# Gallus gallus NP_001289106.1 (small ribosomal subunit protein eS28)

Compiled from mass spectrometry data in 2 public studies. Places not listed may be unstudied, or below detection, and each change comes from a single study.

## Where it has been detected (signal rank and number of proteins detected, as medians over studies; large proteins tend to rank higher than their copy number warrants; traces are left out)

  egg tooth; rank 280 of 1400 (1 study)
  upper beak epithelium; rank 380 of 1500 (1 study)
  DF-1 cells (Gallus gallus with Infectious bursal disease virus); rank 1200 of 2900 (1 study)
  DF-1 cells; rank 1400 of 2800 (1 study)